Cricetulus griseus C-jun-amino-terminal kinase-interacting protein 4 (I79_007764)

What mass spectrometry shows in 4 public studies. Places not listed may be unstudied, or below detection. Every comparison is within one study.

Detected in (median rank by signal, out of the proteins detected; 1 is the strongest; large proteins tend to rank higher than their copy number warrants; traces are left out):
  CHO-K1 cells | no. 940 of 4400 (3 studies, 520 to 1900)
  CHO-K1GS cells | no. 2400 of 4700 (1 study)

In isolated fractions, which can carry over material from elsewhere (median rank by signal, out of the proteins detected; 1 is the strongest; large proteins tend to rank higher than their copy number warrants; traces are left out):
  CHO cells, subcellular fractions pooled | no. 1300 of 4600 (1 study)